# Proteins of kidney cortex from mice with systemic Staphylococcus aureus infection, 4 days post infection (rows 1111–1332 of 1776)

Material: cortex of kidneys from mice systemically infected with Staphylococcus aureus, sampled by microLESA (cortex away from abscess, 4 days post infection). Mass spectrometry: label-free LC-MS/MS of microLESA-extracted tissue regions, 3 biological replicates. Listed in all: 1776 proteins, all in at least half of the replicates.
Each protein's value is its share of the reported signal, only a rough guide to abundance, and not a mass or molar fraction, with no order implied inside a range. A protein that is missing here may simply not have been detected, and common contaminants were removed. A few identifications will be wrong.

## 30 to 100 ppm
Gene	Protein
Aars1	Alanine--tRNA ligase, cytoplasmic
Acly	ATP-citrate synthase
Adrm1	Proteasomal ubiquitin receptor ADRM1
Akr1e2	1,5-anhydro-D-fructose reductase
Ap1b1	AP-1 complex subunit beta-1
Arl8a	ADP-ribosylation factor-like protein 8A
Aspscr1	Tether containing UBX domain for GLUT4
Atic	Bifunctional purine biosynthesis protein ATIC
Atp6v0d1	V-type proton ATPase subunit d 1
Bckdha	2-oxoisovalerate dehydrogenase subunit alpha, mitochondrial
Bub3	Mitotic checkpoint protein BUB3
Capn1	Calpain-1 catalytic subunit
Ckap4	Cytoskeleton-associated protein 4
Clmn	Calmin
Comt	Catechol O-methyltransferase
Crat	Carnitine O-acetyltransferase
Creld2	Protein disulfide isomerase Creld2
Crk	Adapter molecule crk
Cryzl2	Quinone oxidoreductase-like protein 2
Csde1	Cold shock domain-containing protein E1
Cyb5b	Cytochrome b5 type B
Dbn1	Drebrin
Dhx15	ATP-dependent RNA helicase DHX15
Dnajc8	DnaJ homolog subfamily C member 8
Dpysl3	Dihydropyrimidinase-like 3
Dync1li2	Cytoplasmic dynein 1 light intermediate chain 2
Eif1ax/Eif1a	Eukaryotic translation initiation factor 1A, X-chromosomal
Eif2s2	Eukaryotic translation initiation factor 2 subunit 2
Eif5	Eukaryotic translation initiation factor 5
Epb41l1	Band 4.1-like protein 1
Eps8	Epidermal growth factor receptor kinase substrate 8
Erp44	Endoplasmic reticulum resident protein 44
Flot2	Flotillin-2
Folh1	Glutamate carboxypeptidase 2
Gga1	ADP-ribosylation factor-binding protein GGA1
Gm973	Predicted gene 973
Gns	N-acetylglucosamine-6-sulfatase
Gstk1	Glutathione S-transferase kappa 1
Hdgfl2	Hepatoma-derived growth factor-related protein 2
Hmgn5	High mobility group nucleosome-binding domain-containing protein 5
Iars1	Isoleucine--tRNA ligase, cytoplasmic
Iigp1	Interferon-inducible GTPase 1
Impa1	Inositol monophosphatase 1
Kank2	KN motif and ankyrin repeat domain-containing protein 2
Klc4	Kinesin light chain 4
Lars1	Leucine--tRNA ligase, cytoplasmic
Lrpap1	Alpha-2-macroglobulin receptor-associated protein
Lrrc59	Leucine-rich repeat-containing protein 59
Lrrfip2	Leucine-rich repeat flightless-interacting protein 2
Macf1	Microtubule-actin cross-linking factor 1, isoforms 1/2/3/4
Map2k2	Dual specificity mitogen-activated protein kinase kinase 2
Mindy1	Ubiquitin carboxyl-terminal hydrolase MINDY-1
Mrrf	Ribosome-recycling factor, mitochondrial
Mydgf	Myeloid-derived growth factor
Myl10	Myosin, light chain 10, regulatory
Myof	Myoferlin
Nadk2	NAD kinase 2, mitochondrial
Ndrg2	Protein NDRG2
Ndufa5	NADH dehydrogenase [ubiquinone] 1 alpha subcomplex subunit 5
Ndufa6	NADH dehydrogenase [ubiquinone] 1 alpha subcomplex subunit 6
Nop56	Nucleolar protein 56
Nop58	Nucleolar protein 58
Npm1	Nucleophosmin
Nqo1	NAD(P)H dehydrogenase [quinone] 1
Nrdc	Nardilysin
Nt5c	5'(3')-deoxyribonucleotidase, cytosolic type
Nudt19	Acyl-coenzyme A diphosphatase NUDT19
Opa1	Dynamin-like GTPase OPA1, mitochondrial
Pals2	Protein PALS2
Pitrm1	Presequence protease, mitochondrial
Plaa	Phospholipase A-2-activating protein
Plekha7	Pleckstrin homology domain-containing family A member 7
Pmm2	Phosphomannomutase 2
Poldip3	Polymerase delta-interacting protein 3
Ppat	Amidophosphoribosyltransferase
Ppp1r1a	Protein phosphatase 1 regulatory subunit 1A
Prelp	Prolargin
Prpf19	Pre-mRNA-processing factor 19
Prrc2c	Protein PRRC2C
Psmb8	Proteasome subunit beta type-8
Psmd14	26S proteasome non-ATPase regulatory subunit 14
Psmd7	26S proteasome non-ATPase regulatory subunit 7
Psme3	Proteasome activator complex subunit 3
Ptgr2	Prostaglandin reductase 2
Ptpn6	Tyrosine-protein phosphatase non-receptor type 6
Pygl	Glycogen phosphorylase, liver form
Qki	KH domain-containing RNA-binding protein QKI
Rab1b	Ras-related protein Rab-1B
Rab5a	Ras-related protein Rab-5A
Rab8a	Ras-related protein Rab-8A
Raly	RNA-binding protein Raly
Rbm3	RNA-binding protein 3
Rcc1	Regulator of chromosome condensation
Rpl10	Large ribosomal subunit protein uL16
Rpl30	Large ribosomal subunit protein eL30
Rpl32	Large ribosomal subunit protein eL32
Rps15a	Small ribosomal subunit protein uS8
Rps17	Small ribosomal subunit protein eS17
Rsu1	Ras suppressor protein 1
Rtcb	RNA-splicing ligase RtcB homolog
Rtn4	Reticulon-4
RTRAF	RNA transcription, translation and transport factor protein
Ruvbl1	RuvB-like 1
Ruvbl2	RuvB-like 2
Sart3	Spliceosome associated factor 3, U4/U6 recycling protein
Scly	Selenocysteine lyase
Scrn2	Secernin-2
Slc25a20	Mitochondrial carnitine/acylcarnitine carrier protein
Slc5a2	Sodium/glucose cotransporter 2
Slc9a1	Sodium/hydrogen exchanger 1
Smap	Small acidic protein
Snx4	Sorting nexin-4
Sod3	Extracellular superoxide dismutase [Cu-Zn]
Son	Protein SON
Sorbs3	Vinexin
Srp72	Signal recognition particle subunit SRP72
Srsf5	Serine/arginine-rich splicing factor 5
Stat1	Signal transducer and activator of transcription 1
Syap1	Synapse-associated protein 1
Tfg	TFG protein
Tln2	Talin-2
Tpt1	Translationally-controlled tumor protein
Trim28	Transcription intermediary factor 1-beta
Ttr	Transthyretin
Txndc17	Thioredoxin domain-containing protein 17
Uap1l1	UDP-N-acetylhexosamine pyrophosphorylase-like protein 1
Ubtf	Nucleolar transcription factor 1
Ubxn1	UBX domain-containing protein 1
Vps26b	Vacuolar protein sorting-associated protein 26B
Wars1	Tryptophan--tRNA ligase, cytoplasmic

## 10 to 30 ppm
Symbol	Name
Abi1	Abl interactor 1
Acbd3	Golgi resident protein GCP60
Acp1	Low molecular weight phosphotyrosine protein phosphatase
Afdn	Afadin
Akr1b8	Aldose reductase-related protein 2
Arfgap1	ADP-ribosylation factor GTPase-activating protein 1
Arhgef6	Rho guanine nucleotide exchange factor 6
Arpc5l	Actin-related protein 2/3 complex subunit 5-like protein
Bcat2	Branched-chain-amino-acid aminotransferase, mitochondrial
Cbx1	Chromobox protein homolog 1
Cgnl1	Cingulin-like protein 1
Chmp2b	Charged multivesicular body protein 2b
Chp1	Calcineurin B homologous protein 1
Clip1	CAP-Gly domain-containing linker protein 1
Clptm1	Putative lipid scramblase CLPTM1
Col14a1	Collagen alpha-1(XIV) chain
Cope	Coatomer subunit epsilon
Cops3	COP9 signalosome complex subunit 3
Coro1a	Coronin-1A
Ctsl	Procathepsin L
Cyrib	CYFIP-related Rac1 interactor B
Ddx19a	ATP-dependent RNA helicase DDX19A
Ddx46	Probable ATP-dependent RNA helicase DDX46
Dnajc3	DnaJ homolog subfamily C member 3
Dnpep	Aspartyl aminopeptidase
Echdc2	Enoyl-CoA hydratase domain-containing protein 2, mitochondrial
Eif3e	Eukaryotic translation initiation factor 3 subunit E
Eif4g2	Eukaryotic translation initiation factor 4 gamma 2
Faf2	FAS-associated factor 2
Fahd1	Oxaloacetate tautomerase FAHD1, mitochondrial
Fam98b	Protein FAM98B
Fis1	Mitochondrial fission 1 protein
G3bp2	Ras GTPase-activating protein-binding protein 2
Glrx	Glutaredoxin-1
Grb2	Growth factor receptor-bound protein 2
Gtf2f1	General transcription factor IIF subunit 1
Hoga1	4-hydroxy-2-oxoglutarate aldolase, mitochondrial
Iars2	Isoleucine--tRNA ligase, mitochondrial
Ilf2	Interleukin enhancer-binding factor 2
Lamb2	Laminin subunit beta-2
Lmo7	LIM domain only 7
Lrba	Lipopolysaccharide-responsive and beige-like anchor protein
Lrrfip1	Leucine-rich repeat flightless-interacting protein 1
Ltf	Lactotransferrin
Lyplal1	Lysophospholipase-like protein 1
Manf	Mesencephalic astrocyte-derived neurotrophic factor
Metap2	Methionine aminopeptidase 2
Mia2	Melanoma inhibitory activity protein 2
Mpst	3-mercaptopyruvate sulfurtransferase
Naxd	ATP-dependent (S)-NAD(P)H-hydrate dehydratase
Ndufaf2	NADH dehydrogenase [ubiquinone] 1 alpha subcomplex assembly factor 2
Ostf1	Osteoclast-stimulating factor 1
Oxsr1	Serine/threonine-protein kinase OSR1
Pdlim2	PDZ and LIM domain protein 2
Pea15	Astrocytic phosphoprotein PEA-15
Pepd	Xaa-Pro dipeptidase
Pkp4	Plakophilin-4
Plin3	Perilipin-3
Plvap	Plasmalemma vesicle-associated protein
Plxnb2	Plexin-B2
Ppm1b	Protein phosphatase 1B
Prodh	Proline dehydrogenase 1, mitochondrial
Psmb2	Proteasome subunit beta type-2
Psmb5	Proteasome subunit beta type-5
Rmdn3	Regulator of microtubule dynamics protein 3
Rprd1b	Regulation of nuclear pre-mRNA domain-containing protein 1B
Rps6ka3	Ribosomal protein S6 kinase alpha-3
Rsl1d1	Ribosomal L1 domain-containing protein 1
Sae1	SUMO-activating enzyme subunit 1
Sdcbp	Syntenin-1
Sec16a	Protein transport protein Sec16A
Sgpl1	Sphingosine-1-phosphate lyase 1
Shtn1	Shootin-1
Slc22a1	Solute carrier family 22 member 1
Slc22a6	Solute carrier family 22 member 6
Slc25a10	Mitochondrial dicarboxylate carrier
Slc47a1	Multidrug and toxin extrusion protein 1
Slc5a12	Sodium-coupled monocarboxylate transporter 2
Smad2	Mothers against decapentaplegic homolog 2
Sumo1	Small ubiquitin-related modifier 1
Supt16h	FACT complex subunit SPT16
Tapbp	Tapasin
Tcof1	Treacle protein
Timm50	Mitochondrial import inner membrane translocase subunit TIM50
Tmsb15l	Thymosin beta 15b like
Ttc38	Tetratricopeptide repeat protein 38
Ttn	Titin
Txnrd2	thioredoxin-disulfide reductase (NADPH)
Ube2k	Ubiquitin-conjugating enzyme E2 K
Ube2n	Ubiquitin-conjugating enzyme E2 N
Ugt1a2/Ugt1a1/Ugt1a6/…	UDP-glucuronosyltransferase 1-2
Uqcrq	Cytochrome b-c1 complex subunit 8